**Schizosaccharomyces pombe Oxaloacetate tautomerase oaa1, mitochondrial (oaa1) [Q9P7L4]**

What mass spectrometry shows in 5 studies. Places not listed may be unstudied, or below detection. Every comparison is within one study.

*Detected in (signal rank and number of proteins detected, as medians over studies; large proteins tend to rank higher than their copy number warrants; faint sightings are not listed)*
* cultured cells — #1300 of 2400 (3 studies, 840 to 1300)

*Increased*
* phosphate-free medium for 12 h vs before starvation [Schizosaccharomyces pombe whole-cell lysates]: 1.5-fold
* phosphate-free medium for 24 h vs before starvation [Schizosaccharomyces pombe whole-cell lysates]: 2.1-fold
* phosphate starvation for 12 h vs phosphate-replete medium [culture medium of Schizosaccharomyces pombe cells grown in defined synthetic medium for 12 h]: 4.1-fold (n=3)

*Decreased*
* thiamine (4 h, slp1 repression) vs 0 h [fission yeast p41-nmt1:slp1 cells grown in EMM]: 1.7-fold (n=4)
* thiamine (5 h, slp1 repression) vs 0 h [fission yeast p41-nmt1:slp1 cells grown in EMM]: 2.1-fold (n=4)